## bfmBB – Lipoamide acyltransferase component of branched-chain alpha-keto acid dehydrogenase complex in Bacillus subtilis

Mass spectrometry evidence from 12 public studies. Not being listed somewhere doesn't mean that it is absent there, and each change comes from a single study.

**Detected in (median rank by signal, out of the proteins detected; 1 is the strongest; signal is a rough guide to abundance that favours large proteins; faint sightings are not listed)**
cultured cells [#420 of 1700 (7 studies, 92 to 600)]
spores and germinating cells [#410 of 1500 (1 study)]
spores [#550 of 1500 (2 studies, 530 to 560)]
pellicle biofilm [#750 of 2500 (1 study)]

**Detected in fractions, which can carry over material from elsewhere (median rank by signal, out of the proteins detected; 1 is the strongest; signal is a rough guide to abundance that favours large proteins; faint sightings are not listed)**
cultured cells, cytosol [#160 of 800 (1 study)]
cultured cells, soluble fraction [#340 of 1700 (1 study)]

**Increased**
3% ethanol (60 min) vs untreated — Bacillus subtilis PY79 wild-type cells — 2.7x (n=3)
3% ethanol (60 min) vs untreated, in stressosome deletion strain — Bacillus subtilis PY79 cells with clean deletion of rsbRA-rsbS and all other stressosome components — 2.4x (n=3)
3% ethanol (60 min) vs untreated, in rsbRA/rsbS stop-codon strain — Bacillus subtilis PY79 cells with stop codons in rsbRA and rsbS and deletion of other stressosome components — 1.8x (n=3)
transition phase vs late exponential phase, wild type — Bacillus subtilis 168 cells grown in LB — 4x (n=4)
transition phase vs late exponential phase, ymcA deletion — Bacillus subtilis 168 cells grown in LB — 2.3x (n=4)
transition phase vs late exponential phase, (p)ppGpp0 mutant — Bacillus subtilis 168 cells grown in LB — 2.8x (n=4)
transition phase vs late exponential phase, (p)ppGpp0 ymcA double mutant — Bacillus subtilis 168 cells grown in LB — 3.9x (n=4)
ymcA deletion vs wild type, late exponential phase — Bacillus subtilis 168 cells grown in LB — 1.5x (n=4)
32 h vs 8 h of biofilm growth — pellicle biofilm of Bacillus subtilis NCIB 3610 — 1.9x (n=3)